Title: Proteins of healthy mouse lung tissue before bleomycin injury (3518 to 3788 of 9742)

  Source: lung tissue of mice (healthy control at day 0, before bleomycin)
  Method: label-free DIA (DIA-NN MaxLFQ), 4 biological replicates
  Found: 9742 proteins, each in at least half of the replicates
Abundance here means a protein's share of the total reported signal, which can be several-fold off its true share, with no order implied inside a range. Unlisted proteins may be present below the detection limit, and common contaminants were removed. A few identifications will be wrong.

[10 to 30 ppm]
gene	protein name
Aacs	Acetoacetyl-CoA synthetase
Abca1	Phospholipid-transporting ATPase ABCA1
Abcb10	ATP-binding cassette sub-family B member 10, mitochondrial
Abi3	ABI gene family member 3
Abraxas2	BRISC complex subunit Abraxas 2
Agfg2	Arf-GAP domain and FG repeat-containing protein 2
Agps	Alkyldihydroxyacetonephosphate synthase, peroxisomal
Akap9	A-kinase anchor protein 9
Anapc5	Anaphase-promoting complex subunit 5
Aplp2	Amyloid beta precursor like protein 2
Arap1	Arf-GAP with Rho-GAP domain, ANK repeat and PH domain-containing protein 1
Arhgef15	Rho guanine nucleotide exchange factor 15
Arhgef16	Rho guanine nucleotide exchange factor 16
Arid1b	AT-rich interactive domain-containing protein 1B
Armc8	Armadillo repeat-containing protein 8
Asap1	Arf-GAP with SH3 domain, ANK repeat and PH domain-containing protein 1
Asap2	Arf-GAP with SH3 domain, ANK repeat and PH domain-containing protein 2
Atad3a	ATPase family AAA domain-containing protein 3A
Ate1	Arginyl-tRNA--protein transferase 1
Atg16l1	Autophagy-related protein 16-1
Atl2	Atlastin-2
Atp6v0c	V-type proton ATPase 16 kDa proteolipid subunit c
Atp7b	Copper-transporting ATPase 2
Atrx	Transcriptional regulator ATRX
Aup1	Lipid droplet-regulating VLDL assembly factor AUP1
Bcas2	Pre-mRNA-splicing factor SPF27
Bnip2	BCL2/adenovirus E1B 19 kDa protein-interacting protein 2
C1qb	Complement C1q subcomponent subunit B
C1s1	Complement C1s-1 subcomponent
C5ar1	C5a anaphylatoxin chemotactic receptor 1
Ccdc22	Coiled-coil domain-containing protein 22
Ccdc57	Coiled-coil domain-containing protein 57
Ccn2	CCN family member 2
Ccz1	Vacuolar fusion protein CCZ1 homolog
Cd2bp2	CD2 antigen cytoplasmic tail-binding protein 2
Cd300lg	CMRF35-like molecule 9
Cdc16	Cell division cycle protein 16 homolog
Cdc73	Parafibromin
Cdh2	Cadherin-2
Cdk11b	Cyclin-dependent kinase 11B
Celf2	CUGBP Elav-like family member 2
Ces1b	Carboxylic ester hydrolase
Cfhr4	EG214403 protein
Chchd2	Coiled-coil-helix-coiled-coil-helix domain-containing protein 2
Cmtm4	CKLF-like MARVEL transmembrane domain-containing protein 4
Cnst	Consortin
Cog5	Conserved oligomeric Golgi complex subunit 5
Cpne2	Copine-2
Cpped1	Serine/threonine-protein phosphatase CPPED1
Crlf3	Cytokine receptor-like factor 3
Ctnnbl1	Beta-catenin-like protein 1
Ctsl	Procathepsin L
Dapk3	Death-associated protein kinase 3
Dctn3	Dynactin subunit 3
Dennd1a	DENN domain-containing protein 1A
Dennd2b	DENN domain-containing protein 2B
Dgkz	Diacylglycerol kinase zeta
Dglucy	D-glutamate cyclase, mitochondrial
Dhx30	ATP-dependent RNA helicase DHX30
Dhx33	ATP-dependent RNA helicase DHX33
Dnajc9	DnaJ homolog subfamily C member 9
Dnm1	Dynamin-1
Dtnb	Dystrobrevin beta
Eef1akmt2	EEF1A lysine methyltransferase 2
Eif2s3y	Eukaryotic translation initiation factor 2 subunit 3, Y-linked
Eif4g3	Eukaryotic translation initiation factor 4 gamma 3
Elmo2	Engulfment and cell motility protein 2
Elp3	Elongator complex protein 3
Emc4	ER membrane protein complex subunit 4
Emc8	ER membrane protein complex subunit 8
Epdr1	Mammalian ependymin-related protein 1
Eps8	Epidermal growth factor receptor kinase substrate 8
Erbb3	Receptor tyrosine-protein kinase erbB-3
Erh	Enhancer of rudimentary homolog
Ethe1	Persulfide dioxygenase ETHE1, mitochondrial
Exoc1	Exocyst complex component 1
Exosc5	Exosome complex component RRP46
F3	Tissue factor
Fabp1	Fatty acid-binding protein, liver
Fam98a	Protein FAM98A
Fgd5	FYVE, RhoGEF and PH domain-containing protein 5
Fmod	Fibromodulin
Fut11	GDP-fucose protein O-fucosyltransferase 4
Fzd7	Frizzled-7
Gabpa	GA-binding protein alpha chain
Galt	Galactose-1-phosphate uridylyltransferase
Gas6	Growth arrest-specific protein 6
Get4	Golgi to ER traffic protein 4 homolog
Ggct	Gamma-glutamylcyclotransferase
Gipc1	PDZ domain-containing protein GIPC1
Gnl1	Guanine nucleotide-binding protein-like 1
Golgb1	Golgi autoantigen, golgin subfamily b, macrogolgin 1
Gopc	Golgi-associated PDZ and coiled-coil motif-containing protein
Gp5	Platelet glycoprotein V
Gpkow	G-patch domain and KOW motifs-containing protein
Gstt3	Glutathione S-transferase theta-3
Gtf3c5	General transcription factor 3C polypeptide 5
Gtpbp1	GTP-binding protein 1
Hnrnpa0	Heterogeneous nuclear ribonucleoprotein A0
Igha	Immunoglobulin heavy constant alpha
Igkv14-111	Immunoglobulin kappa variable 14-111
Il6st	Interleukin-6 receptor subunit beta
Irf9	Interferon regulatory factor 9
Irgm2	Immunity-related GTPase family M protein 2
Itga7	Integrin alpha-7
Iws1	Protein IWS1 homolog
Jph2	Junctophilin-2
Kank4	KN motif and ankyrin repeat domain-containing protein 4
Keap1	Kelch-like ECH-associated protein 1
Ldah	Lipid droplet-associated hydrolase
Lipe	Hormone-sensitive lipase
Lmtk2	Serine/threonine-protein kinase LMTK2
Lrch4	Leucine-rich repeat and calponin homology domain-containing protein 4
Lrrc8a	Volume-regulated anion channel subunit LRRC8A
Lsm2	U6 snRNA-associated Sm-like protein LSm2
Man1b1	Endoplasmic reticulum mannosyl-oligosaccharide 1,2-alpha-mannosidase
Manba	Beta-mannosidase
Marveld1	MARVEL domain-containing protein 1
Masp2	Mannan-binding lectin serine protease 2
Mboat7	Membrane-bound acylglycerophosphatidylinositol O-acyltransferase MBOAT7
Mcm2	DNA replication licensing factor MCM2
Mcm5	DNA replication licensing factor MCM5
Mecr	Enoyl-[acyl-carrier-protein] reductase, mitochondrial
Mettl16	RNA N(6)-adenosine-methyltransferase METTL16
Mgl2	Macrophage galactose N-acetyl-galactosamine specific lectin 2
Mgst3	Glutathione S-transferase 3, mitochondrial
Micu1	Calcium uptake protein 1, mitochondrial
Mlkl	Mixed lineage kinase domain-like protein
Mmab	Corrinoid adenosyltransferase MMAB
Mns1	Meiosis-specific nuclear structural protein 1
Mpst	3-mercaptopyruvate sulfurtransferase
Mtmr12	Myotubularin-related protein 12
Mtnd4	NADH-ubiquinone oxidoreductase chain 4
Mtx1	Metaxin-1
Mtx2	Metaxin-2
Myo1g	Unconventional myosin-Ig
Myo5a	Unconventional myosin-Va
Myo9a	Unconventional myosin-IXa
Naa12	N-terminal amino-acid N(alpha)-acetyltransferase NatA
Necap1	Adaptin ear-binding coat-associated protein 1
Nipbl	Nipped-B-like protein
Nr3c1	Glucocorticoid receptor
Nradd	Death domain-containing membrane protein NRADD
Nrbp2	Nuclear receptor-binding protein 2
Nudcd3	NudC domain-containing protein 3
Nudt21	Cleavage and polyadenylation specificity factor subunit 5
Nup37	Nucleoporin Nup37
Olfml3	Olfactomedin-like protein 3
Osbpl11	Oxysterol-binding protein-related protein 11
Osbpl5	Oxysterol-binding protein-related protein 5
P4ha2	Prolyl 4-hydroxylase subunit alpha-2
Pag1	Phosphoprotein associated with glycosphingolipid-enriched microdomains 1
Parn	Poly(A)-specific ribonuclease PARN
Parp14	Protein mono-ADP-ribosyltransferase PARP14
Parp9	Protein mono-ADP-ribosyltransferase PARP9
Pcdhgc3	Protocadherin gamma C3
Pcyox1l	Prenylcysteine oxidase 1-like
Pfkfb4	6-phosphofructo-2-kinase/fructose-2,6-bisphosphatase 4
Pgrmc2	Membrane-associated progesterone receptor component 2
Phactr2	Phosphatase and actin regulator
Phkb	Phosphorylase b kinase regulatory subunit beta
Pi4k2a	Phosphatidylinositol 4-kinase type 2-alpha
Pigs	GPI-anchor transamidase component PIGS
Pik3c2a	Phosphatidylinositol 4-phosphate 3-kinase C2 domain-containing subunit alpha
Pik3cb	Phosphatidylinositol 4,5-bisphosphate 3-kinase catalytic subunit beta isoform
Pip4k2a	Phosphatidylinositol 5-phosphate 4-kinase type-2 alpha
Pip4p2	Type 2 phosphatidylinositol 4,5-bisphosphate 4-phosphatase
Plaur	Urokinase plasminogen activator surface receptor
Plekha2	Pleckstrin homology domain-containing family A member 2
Plekhf2	Pleckstrin homology domain-containing family F member 2
Plin1	Perilipin-1
Plod2	Procollagen-lysine,2-oxoglutarate 5-dioxygenase 2
Pom121	Nuclear envelope pore membrane protein POM 121
Ppfibp2	Liprin-beta-2
Ppic	Peptidyl-prolyl cis-trans isomerase C
Ppp2r5d	Serine/threonine-protein phosphatase 2A 56 kDa regulatory subunit
Prdm2	PR domain containing 2, with ZNF domain
Prpf4	U4/U6 small nuclear ribonucleoprotein Prp4
Prpsap2	Phosphoribosyl pyrophosphate synthase-associated protein 2
Ptpn13	Tyrosine-protein phosphatase non-receptor type 13
Ptprg	Receptor-type tyrosine-protein phosphatase gamma
Rab34	Ras-related protein Rab-34
Rab3gap1	Rab3 GTPase-activating protein catalytic subunit
Raf1	RAF proto-oncogene serine/threonine-protein kinase
Rap2b	Ras-related protein Rap-2b
Rasgrf2	Ras-specific guanine nucleotide-releasing factor 2
Rbbp6	E3 ubiquitin-protein ligase RBBP6
Rbm15	RNA-binding protein 15
Rbm5	RNA-binding protein 5
Reep6	Receptor expression-enhancing protein 6
Rgcc	Regulator of cell cycle RGCC
Rgs19	Regulator of G-protein signaling 19
Robo4	Roundabout homolog 4
Rpa1	Replication protein A 70 kDa DNA-binding subunit
Rprd1b	Regulation of nuclear pre-mRNA domain-containing protein 1B
RtcA	RNA 3'-terminal phosphate cyclase
Rusf1	RUS family member 1
S100a4	Protein S100-A4
S100g	Protein S100-G
Sar1a	Small COPII coat GTPase SAR1A
Sart1	U4/U6.U5 tri-snRNP-associated protein 1
Scamp1	Secretory carrier-associated membrane protein 1
Scarf2	Scavenger receptor class F member 2
Scyl2	SCY1-like protein 2
Serpinb9b	Serpin domain-containing protein
Sestd1	SEC14 domain and spectrin repeat-containing protein 1
Sh2d4a	SH2 domain-containing protein 4A
Shmt1	Serine hydroxymethyltransferase, cytosolic
Shroom2	Protein Shroom2
Sin3a	Paired amphipathic helix protein Sin3a
Slc27a1	Long-chain fatty acid transport protein 1
Slc44a1	Choline transporter-like protein 1
Slc9a6	Sodium/hydrogen exchanger 6
Smap1	Stromal membrane-associated protein 1
Smc1b	Structural maintenance of chromosomes protein 1B
Smurf2	E3 ubiquitin-protein ligase SMURF2
Smyd1	Histone-lysine N-methyltransferase Smyd1
Snrpc	U1 small nuclear ribonucleoprotein C
Snx15	Sorting nexin-15
Snx30	Sorting nexin-30
Sorl1	Sortilin-related receptor
Sphk2	Sphingosine kinase 2
Srsf10	Serine/arginine-rich splicing factor 10
Ssh3	Protein phosphatase Slingshot homolog 3
Ssu72	RNA polymerase II subunit A C-terminal domain phosphatase SSU72
Stim2	Stromal interaction molecule 2
Sting1	Stimulator of interferon genes protein
Stx5	Syntaxin-5
Stxbp6	Syntaxin-binding protein 6
Sumf2	Inactive C-alpha-formylglycine-generating enzyme 2
Supt6h	Transcription elongation factor SPT6
Taco1	Translational activator of cytochrome c oxidase 1
Tamalin	General receptor for phosphoinositides 1-associated scaffold protein
Tasor	Protein TASOR
Tbc1d10b	TBC1 domain family member 10B
Tbc1d15	TBC1 domain family member 15
Tbc1d2b	TBC1 domain family member 2B
Tbca	Tubulin-specific chaperone A
Tbcc	Tubulin-specific chaperone C
Tbce	Tubulin-specific chaperone E
Tbxas1	Thromboxane-A synthase
Tex10	Testis-expressed protein 10
Timm50	Mitochondrial import inner membrane translocase subunit TIM50
Tmem115	Transmembrane protein 115
Tomm40	Mitochondrial import receptor subunit TOM40 homolog
Ttc39a	Tetratricopeptide repeat protein 39A
Ttc7b	Tetratricopeptide repeat protein 7B
Tubgcp6	Gamma-tubulin complex component 6
Uap1	UDP-N-acetylhexosamine pyrophosphorylase
Ube2g1	Ubiquitin-conjugating enzyme E2 G1
Ube2g2	Ubiquitin-conjugating enzyme E2 G2
Ube2l6	Ubiquitin/ISG15-conjugating enzyme E2 L6
Ube3c	Ubiquitin-protein ligase E3C
Ubp1	Upstream-binding protein 1
Uros	Uroporphyrinogen-III synthase
Ushbp1	Harmonin-binding protein USHBP1
Vangl1	Vang-like protein 1
Vav1	Proto-oncogene vav
Vcan	Versican core protein
Vcpip1	Deubiquitinating protein VCPIP1
Vps33a	Vacuolar protein sorting-associated protein 33A
Vps41	Vacuolar protein sorting-associated protein 41 homolog
Vrk1	Serine/threonine-protein kinase VRK1
Was	Actin nucleation-promoting factor WAS
Washc5	WASH complex subunit 5
Wdr7	WD repeat-containing protein 7
Wdr81	WD repeat-containing protein 81
Yme1l1	ATP-dependent zinc metalloprotease YME1L1
Zfp638	Zinc finger protein 638
Zmym2	Zinc finger MYM-type protein 2
Znf326	DBIRD complex subunit ZNF326